**Orc6 (Origin recognition complex, subunit 6) in Rattus norvegicus**

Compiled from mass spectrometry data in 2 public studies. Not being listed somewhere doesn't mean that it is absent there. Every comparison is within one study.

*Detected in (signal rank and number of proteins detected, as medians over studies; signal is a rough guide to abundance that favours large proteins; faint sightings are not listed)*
heart primordium  no. 3000 of 7200 (1 study)
primitive heart tube  no. 3300 of 7100 (1 study)
INS-1 cells  no. 3300 of 5000 (1 study)